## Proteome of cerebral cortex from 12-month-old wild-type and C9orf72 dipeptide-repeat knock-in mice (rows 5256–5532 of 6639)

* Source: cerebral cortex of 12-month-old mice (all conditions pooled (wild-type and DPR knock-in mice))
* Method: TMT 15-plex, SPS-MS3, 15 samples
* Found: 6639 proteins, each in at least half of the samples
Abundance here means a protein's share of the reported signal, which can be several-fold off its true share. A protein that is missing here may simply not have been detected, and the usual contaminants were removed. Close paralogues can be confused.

Rank	Gene	Description	Share (ppm)
5256	Fam89b	Leucine repeat adapter protein 25	6.3
5257	Ddx25	ATP-dependent RNA helicase DDX25	6.2
5258	Kcnh5	Voltage-gated delayed rectifier potassium channel KCNH5	6.2
5259	Aaas	Aladin	6.2
5260	Copz1	Coatomer subunit zeta-1	6.2
5261	Safb2	Scaffold attachment factor B2	6.2
5262	Spryd7	SPRY domain-containing protein 7	6.2
5263	Rpap1	RNA polymerase II-associated protein 1	6.2
5264	Ddn	Dendrin	6.2
5265	Srpra	Signal recognition particle receptor subunit alpha	6.2
5266	Slc20a1	Sodium-dependent phosphate transporter 1	6.2
5267	Rbfox1	RNA binding protein fox-1 homolog 1	6.2
5268	Dvl3	Segment polarity protein dishevelled homolog DVL-3	6.2
5269	Abcb10	ATP-binding cassette sub-family B member 10, mitochondrial	6.2
5270	Samd4b	Protein Smaug homolog 2	6.2
5271	Vkorc1l1	Vitamin K epoxide reductase complex subunit 1-like protein 1	6.2
5272	Vstm2l	V-set and transmembrane domain-containing protein 2-like protein	6.2
5273	Ephx4	Epoxide hydrolase 4	6.2
5274	Iws1	Protein IWS1 homolog	6.2
5275	Nop10	H/ACA ribonucleoprotein complex subunit 3	6.2
5276	Grb10	Growth factor receptor-bound protein 10	6.2
5277	Acad10	Acyl-CoA dehydrogenase family member 10	6.2
5278	Rac3	Ras-related C3 botulinum toxin substrate 3	6.2
5279	Derl1	Derlin-1	6.2
5280	Nxph1/Nxph2	Neurexophilin-1	6.1
5281	Ric3	Protein RIC-3	6.1
5282	Jam2	Junctional adhesion molecule B	6.1
5283	Elovl4	Very long chain fatty acid elongase 4	6.1
5284	Eif4e2	Eukaryotic translation initiation factor 4E type 2	6.1
5285	Vrk1	Serine/threonine-protein kinase VRK1	6.1
5286	Tm7sf2	Delta(14)-sterol reductase TM7SF2	6.1
5287	Upp1	Uridine phosphorylase 1	6.1
5288	Slc25a13	Electrogenic aspartate/glutamate antiporter SLC25A13, mitochondrial	6.1
5289	Rit2	GTP-binding protein Rit2	6.1
5290	Hap1	Huntingtin-associated protein 1	6.1
5291	Bud31	Protein BUD31 homolog	6.1
5292	Snx11	Sorting nexin-11	6.1
5293	Taf9b/Taf9	Transcription initiation factor TFIID subunit 9B	6.1
5294	Bbs9	Protein PTHB1	6.1
5295	Thra	Thyroid hormone receptor alpha	6.1
5296	Smim20	Small integral membrane protein 20	6
5297	Mad2l1bp	MAD2L1-binding protein	6
5298	Cyth3	Cytohesin-3	6
5299	Cnot4	CCR4-NOT transcription complex subunit 4	6
5300	Raf1	RAF proto-oncogene serine/threonine-protein kinase	6
5301	Grid2	Glutamate receptor ionotropic, delta-2	6
5302	Cers1	Ceramide synthase 1	6
5303	Lmf2	Lipase maturation factor 2	6
5304	Tamalin	General receptor for phosphoinositides 1-associated scaffold protein	6
5305	Mrpl50	Large ribosomal subunit protein mL50	6
5306	Aqp1	Aquaporin-1	6
5307	Stn1	CST complex subunit STN1	6
5308	Q9CWU4	UPF0690 protein C1orf52 homolog	6
5309	Klhdc7a	Kelch domain-containing protein 7A	6
5310	Hrg	Histidine-rich glycoprotein	6
5311	Dusp14	Dual specificity protein phosphatase 14	6
5312	Paf1	RNA polymerase II-associated factor 1 homolog	6
5313	Tpgs1	Tubulin polyglutamylase complex subunit 1	6
5314	Hypk	Huntingtin-interacting protein K	6
5315	Rer1	Protein RER1	6
5316	Rgs10	Regulator of G-protein signaling 10	5.9
5317	Nat10	RNA cytidine acetyltransferase	5.9
5318	Fam50a	Protein FAM50A	5.9
5319	Pnck	Calcium/calmodulin-dependent protein kinase type 1B	5.9
5320	Mycbp	c-Myc-binding protein	5.9
5321	Tnk2	Activated CDC42 kinase 1	5.9
5322	Tnks	Poly [ADP-ribose] polymerase tankyrase-1	5.9
5323	Usf1/Usf2	Upstream stimulatory factor 1	5.9
5324	Cog3	Conserved oligomeric Golgi complex subunit 3	5.9
5325	P4ha1	Prolyl 4-hydroxylase subunit alpha-1	5.9
5326	Ep400	E1A-binding protein p400	5.9
5327	Mapkapk5	MAP kinase-activated protein kinase 5	5.9
5328	Dph1	2-(3-amino-3-carboxypropyl)histidine synthase subunit 1	5.8
5329	Ppcdc	Phosphopantothenoylcysteine decarboxylase	5.8
5330	Tdrd7	Tudor domain-containing protein 7	5.8
5331	Pik3cb	Phosphatidylinositol 4,5-bisphosphate 3-kinase catalytic subunit beta isoform	5.8
5332	Srsf9	Serine/arginine-rich splicing factor 9	5.8
5333	Commd2	COMM domain-containing protein 2	5.8
5334	Cacnb2	Voltage-dependent L-type calcium channel subunit beta-2	5.8
5335	Wnk3	Serine/threonine-protein kinase WNK3	5.8
5336	Gnl3l	Guanine nucleotide-binding protein-like 3-like protein	5.8
5337	Gabpa	GA-binding protein alpha chain	5.8
5338	Tle5	TLE family member 5	5.8
5339	Mrps18a	Large ribosomal subunit protein mL66	5.8
5340	Zeb2	Zinc finger E-box-binding homeobox 2	5.8
5341	Stard7	StAR-related lipid transfer protein 7, mitochondrial	5.8
5342	Gga2	ADP-ribosylation factor-binding protein GGA2	5.8
5343	Coq4	Ubiquinone biosynthesis protein COQ4 homolog, mitochondrial	5.8
5344	Cox17	Cytochrome c oxidase copper chaperone	5.7
5345	Mtm1	Myotubularin	5.7
5346	Yes1	Tyrosine-protein kinase Yes	5.7
5347	Deptor	DEP domain-containing mTOR-interacting protein	5.7
5348	F13a1	Coagulation factor XIII A chain	5.7
5349	Spg21	Maspardin	5.7
5350	Mkln1	Muskelin	5.7
5351	Prpf38a	Pre-mRNA-splicing factor 38A	5.7
5352	Syt6	Synaptotagmin-6	5.7
5353	Ttn	Titin	5.7
5354	Polr2m	DNA-directed RNA polymerase II subunit GRINL1A	5.7
5355	Jph1	Junctophilin-1	5.7
5356	Fam107a	Actin-associated protein FAM107A	5.7
5357	Fbxl4	F-box/LRR-repeat protein 4	5.7
5358	Ncor1	Nuclear receptor corepressor 1	5.7
5359	Tubgcp4	Gamma-tubulin complex component 4	5.7
5360	Ano6	Anoctamin-6	5.6
5361	Rai14	Ankycorbin	5.6
5362	Gstm4	Glutathione S-transferase Mu 4	5.6
5363	Fut9	4-galactosyl-N-acetylglucosaminide 3-alpha-L-fucosyltransferase 9	5.6
5364	Epb42	Protein 4.2	5.6
5365	Trim33	E3 ubiquitin-protein ligase TRIM33	5.6
5366	Sf3b5	Splicing factor 3B subunit 5	5.6
5367	Mtrfr	Mitochondrial translation release factor in rescue	5.6
5368	Col15a1	Collagen alpha-1(XV) chain	5.6
5369	Szrd1	SUZ RNA-binding domain-containing	5.6
5370	Nelfcd	Negative elongation factor D	5.6
5371	Unc119b	Protein unc-119 homolog B	5.6
5372	Phkg1	Phosphorylase b kinase gamma catalytic chain, skeletal muscle/heart isoform	5.6
5373	Tor1a	Torsin-1A	5.6
5374	Rad21	Double-strand-break repair protein rad21 homolog	5.6
5375	Tmem205	Transmembrane protein 205	5.6
5376	Man2b1	Lysosomal alpha-mannosidase	5.6
5377	N4bp1	NEDD4-binding protein 1	5.6
5378	Capg	Macrophage-capping protein	5.6
5379	Gtf3c4	General transcription factor 3C polypeptide 4	5.6
5380	Pdia5	Protein disulfide-isomerase A5	5.6
5381	Nmd3	60S ribosomal export protein NMD3	5.5
5382	Pid1	PTB-containing, cubilin and LRP1-interacting protein	5.5
5383	Kcnj11	ATP-sensitive inward rectifier potassium channel 11	5.5
5384	Fchsd2	F-BAR and double SH3 domains protein 2	5.5
5385	Phlpp2	PH domain leucine-rich repeat-containing protein phosphatase 2	5.5
5386	Plekhb2	Pleckstrin homology domain-containing family B member 2	5.5
5387	Sanbr	SANT and BTB domain regulator of class switch recombination	5.5
5388	Myrip	Rab effector MyRIP	5.5
5389	Irf2bp2	Interferon regulatory factor 2-binding protein 2	5.5
5390	Hemk2	Methyltransferase HEMK2	5.5
5391	Usp54	Ubiquitin carboxyl-terminal hydrolase 54	5.5
5392	Unc5d	Netrin receptor UNC5D	5.5
5393	Snx14	Sorting nexin-14	5.5
5394	Kcmf1	E3 ubiquitin-protein ligase KCMF1	5.5
5395	Pf4	Platelet factor 4	5.5
5396	Trmt1l	tRNA (guanine(27)-N(2))-dimethyltransferase	5.5
5397	Nprl3	GATOR1 complex protein NPRL3	5.5
5398	Dis3	Exosome complex exonuclease RRP44	5.4
5399	Grcc10	Protein C10	5.4
5400	Mllt11	Protein AF1q	5.4
5401	Supt4h1b/Supt4h1a	Transcription elongation factor SPT4-B	5.4
5402	Dcaf6	DDB1- and CUL4-associated factor 6	5.4
5403	Pde4dip	Myomegalin	5.4
5404	Pdcl3	Phosducin-like protein 3	5.4
5405	Znf148	Zinc finger protein 148	5.4
5406	Scaf1	Splicing factor, arginine/serine-rich 19	5.4
5407	Tango2	Transport and Golgi organization 2 homolog	5.4
5408	Khk	Ketohexokinase	5.4
5409	Thoc5	THO complex subunit 5 homolog	5.4
5410	Fam13c	Protein FAM13C	5.4
5411	Kcnc4	Voltage-gated potassium channel KCNC4	5.4
5412	Kif20b	Kinesin-like protein KIF20B	5.4
5413	Ppil4	Peptidyl-prolyl cis-trans isomerase-like 4	5.4
5414	Klhl3	Kelch-like protein 3	5.4
5415	Hpf1	Histone PARylation factor 1	5.4
5416	Omp	Olfactory marker protein	5.4
5417	Phyh	Phytanoyl-CoA dioxygenase, peroxisomal	5.4
5418	Serpinf2	Alpha-2-antiplasmin	5.4
5419	Pdcl	Phosducin-like protein	5.4
5420	Galc	Galactocerebrosidase	5.4
5421	Tmem132d	Transmembrane protein 132D	5.4
5422	Fads6	Fatty acid desaturase 6	5.4
5423	Rnf213	E3 ubiquitin-protein ligase RNF213	5.3
5424	Ttyh2	Protein tweety homolog 2	5.3
5425	Plekha7	Pleckstrin homology domain-containing family A member 7	5.3
5426	Slc6a3	Sodium-dependent dopamine transporter	5.3
5427	Nr2f1/Nr2f2	COUP transcription factor 1	5.3
5428	Cnot7	CCR4-NOT transcription complex subunit 7	5.3
5429	Ppp3cc	Serine/threonine-protein phosphatase 2B catalytic subunit gamma isoform	5.3
5430	Slc35e1	Solute carrier family 35 member E1	5.3
5431	Rnf170	E3 ubiquitin-protein ligase RNF170	5.3
5432	Neu1	Sialidase-1	5.3
5433	Cptp	Ceramide-1-phosphate transfer protein	5.3
5434	Cdc27	Cell division cycle protein 27 homolog	5.3
5435	Ift172	Intraflagellar transport protein 172 homolog	5.3
5436	Ptcd2	Pentatricopeptide repeat-containing protein 2, mitochondrial	5.3
5437	Slc16a7	Monocarboxylate transporter 2	5.3
5438	Wdfy2	WD repeat and FYVE domain-containing protein 2	5.3
5439	Gpc6	Glypican-6	5.3
5440	Kcnj6	G protein-activated inward rectifier potassium channel 2	5.3
5441	Ncoa1	Nuclear receptor coactivator 1	5.3
5442	Nat8f1/Nat8b-ps/Nat8f2	N-acetyltransferase 8F1	5.3
5443	Btbd10	BTB/POZ domain-containing protein 10	5.3
5444	Ss18l1	Calcium-responsive transactivator	5.3
5445	Actl6a	Actin-like protein 6A	5.3
5446	Mfap3l	Microfibrillar-associated protein 3-like	5.3
5447	Slitrk2	SLIT and NTRK-like protein 2	5.3
5448	Dpp4	Dipeptidyl peptidase 4	5.3
5449	Ntpcr	Cancer-related nucleoside-triphosphatase homolog	5.3
5450	Cmc1	COX assembly mitochondrial protein homolog	5.3
5451	Nacc1	Nucleus accumbens-associated protein 1	5.2
5452	Nfia	Nuclear factor 1 A-type	5.2
5453	Fars2	Phenylalanine--tRNA ligase, mitochondrial	5.2
5454	Rpe	Ribulose-phosphate 3-epimerase	5.2
5455	Pcsk1	Neuroendocrine convertase 1	5.2
5456	Bcl11b	B-cell lymphoma/leukemia 11B	5.2
5457	Khdrbs2	KH domain-containing, RNA-binding, signal transduction-associated protein 2	5.2
5458	Mfsd6	Major facilitator superfamily domain-containing protein 6	5.2
5459	Xkr7	XK-related protein 7	5.2
5460	Rnf220	E3 ubiquitin-protein ligase Rnf220	5.2
5461	Retreg2	Reticulophagy regulator 2	5.2
5462	Nlrp6	NACHT, LRR and PYD domains-containing protein 6	5.2
5463	Exosc10	Exosome complex component 10	5.2
5464	Ypel5	Protein yippee-like 5	5.2
5465	Rem2	GTP-binding protein REM 2	5.2
5466	Ephb1	Ephrin type-B receptor 1	5.2
5467	Romo1	Reactive oxygen species modulator 1	5.2
5468	Kcnip2	A-type potassium channel modulatory protein KCNIP2	5.2
5469	Parvb	Beta-parvin	5.2
5470	Pum2	Pumilio homolog 2	5.2
5471	Cdc40	Pre-mRNA-processing factor 17	5.1
5472	Ggact	Gamma-glutamylaminecyclotransferase	5.1
5473	Dcn	Decorin	5.1
5474	Itih4	Inter alpha-trypsin inhibitor, heavy chain 4	5.1
5475	Necab3	N-terminal EF-hand calcium-binding protein 3	5.1
5476	Sirt3	NAD-dependent protein deacetylase sirtuin-3	5.1
5477	Homer3	Homer protein homolog 3	5.1
5478	Aoc3	Amine oxidase [copper-containing] 3	5.1
5479	Nmnat3	Nicotinamide/nicotinic acid mononucleotide adenylyltransferase 3	5.1
5480	Tmem151a	Transmembrane protein 151A	5.1
5481	Bbs7	BBSome complex member BBS7	5.1
5482	Sypl1	Synaptophysin-like protein 1	5.1
5483	Selenoi	Ethanolaminephosphotransferase 1	5.1
5484	Il18	Interleukin-18	5.1
5485	Lama5	Laminin subunit alpha-5	5.1
5486	Map3k13	Mitogen-activated protein kinase kinase kinase 13	5.1
5487	Exosc8	Exosome complex component RRP43	5.1
5488	Ca8	Carbonic anhydrase-related protein	5.1
5489	Hmg20a	High mobility group protein 20A	5.1
5490	Clvs2	Clavesin-2	5.1
5491	Pdlim3	PDZ and LIM domain protein 3	5.1
5492	Tex10	Testis-expressed protein 10	5.1
5493	Slc6a8	Sodium- and chloride-dependent creatine transporter 1	5.1
5494	Rell1	RELT-like protein 1	5.1
5495	Arb2a	Cotranscriptional regulator ARB2A	5.1
5496	Terf2ip	Telomeric repeat-binding factor 2-interacting protein 1	5
5497	Hexim1	Protein HEXIM1	5
5498	Cckbr	Gastrin/cholecystokinin type B receptor	5
5499	Wipi1	WD repeat domain phosphoinositide-interacting protein 1	5
5500	Cnot6l	CCR4-NOT transcription complex subunit 6-like	5
5501	Nrp2	Neuropilin-2	5
5502	Ugt8	2-hydroxyacylsphingosine 1-beta-galactosyltransferase	5
5503	Cttnbp2nl	CTTNBP2 N-terminal-like protein	5
5504	Lingo2	Leucine-rich repeat and immunoglobulin-like domain-containing nogo receptor-interacting protein 2	5
5505	Adck5	Uncharacterized aarF domain-containing protein kinase 5	5
5506	Exosc6	Exosome complex component MTR3	5
5507	Nup35	Nucleoporin NUP35	5
5508	Arhgap17	Rho GTPase-activating protein 17	5
5509	Zfyve27	Protrudin	5
5510	Thbs4	Thrombospondin-4	5
5511	Hexd	Hexosaminidase D	5
5512	Nuak1	NUAK family SNF1-like kinase 1	5
5513	Rbm5	RNA-binding protein 5	5
5514	Slc5a7	High affinity choline transporter 1	5
5515	Sec24a	Protein transport protein Sec24A	4.9
5516	Rnf11	RING finger protein 11	4.9
5517	Clmp	CXADR-like membrane protein	4.9
5518	Cd59a	CD59A glycoprotein	4.9
5519	Lyrm1	LYR motif-containing protein 1	4.9
5520	Eif2s3y	Eukaryotic translation initiation factor 2 subunit 3, Y-linked	4.9
5521	Cstpp1	Centriolar satellite-associated tubulin polyglutamylase complex regulator 1	4.9
5522	Amot	Angiomotin	4.9
5523	Stx18	Syntaxin-18	4.9
5524	Sts	Steryl-sulfatase	4.9
5525	Tcaf1	TRPM8 channel-associated factor 1	4.8
5526	Q8C5K5	Uncharacterized protein CXorf38 homolog	4.8
5527	Tnks2	Poly [ADP-ribose] polymerase tankyrase-2	4.8
5528	Cdh20	Cadherin-20	4.8
5529	Slc7a1	High affinity cationic amino acid transporter 1	4.8
5530	Thoc1	THO complex subunit 1	4.8
5531	Rela	Transcription factor p65	4.8
5532	Kptn	KICSTOR complex protein kaptin	4.8